## LOC100305642 (Ras-related protein Rab7), Glycine max [C6SW04]

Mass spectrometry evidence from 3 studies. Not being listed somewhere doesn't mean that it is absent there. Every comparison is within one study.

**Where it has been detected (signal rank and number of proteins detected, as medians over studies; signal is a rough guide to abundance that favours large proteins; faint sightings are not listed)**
alternative protein food | #630 of 4300 (1 study)
tofu | #700 of 1300 (1 study)
leaf | #1000 of 1900 (1 study)